## Caenorhabditis elegans Protein wntless homolog (mig-14)

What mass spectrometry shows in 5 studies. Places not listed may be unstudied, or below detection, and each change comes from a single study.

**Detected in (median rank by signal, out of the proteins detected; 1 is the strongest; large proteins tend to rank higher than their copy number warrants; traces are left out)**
- whole organism  #3500 of 5300 (1 study)
- whole animal  #3800 of 6000 (1 study)

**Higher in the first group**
- whole Caenorhabditis elegans worms | ufd-3 mutant vs wild type | 1.9x (n=3)
- whole adult Caenorhabditis elegans worms fed E. coli HT115 | adult day 12 vs adult day 2, both control RNAi | 1.9x (n=5)

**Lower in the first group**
- insoluble fraction of lysate from non-synchronized hsp-17 deletion Caenorhabditis elegans heated at 37 °C | added Sip1 vs no added chaperone | 2.6x (n=4)

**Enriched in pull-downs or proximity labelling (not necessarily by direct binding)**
- streptavidin pull-downs from whole-worm lysates of Caenorhabditis elegans | SUTU-7::TurboID pull-down vs rab-3 promoter TurboID control pull-down | 31x (n=3)